glpP, Glycerol uptake operon antiterminator regulatory protein, Bacillus subtilis [P30300]

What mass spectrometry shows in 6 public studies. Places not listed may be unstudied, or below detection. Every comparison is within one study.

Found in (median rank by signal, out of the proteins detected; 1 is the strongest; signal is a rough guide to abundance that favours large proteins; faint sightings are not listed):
cultured cells — #950 of 1700 (5 studies, 740 to 1200)
pellicle biofilm — #1400 of 2500 (1 study)

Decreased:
Bacillus subtilis PY79 wild-type cells; 3% ethanol (60 min) vs untreated: 2.2× (n=3)
Bacillus subtilis PY79 cells with clean deletion of rsbRA-rsbS and all other stressosome components; 3% ethanol (60 min) vs untreated, in stressosome deletion strain: 1.9× (n=3)
Bacillus subtilis PY79 cells with stop codons in rsbRA and rsbS and deletion of other stressosome components; 3% ethanol (60 min) vs untreated, in rsbRA/rsbS stop-codon strain: 1.9× (n=3)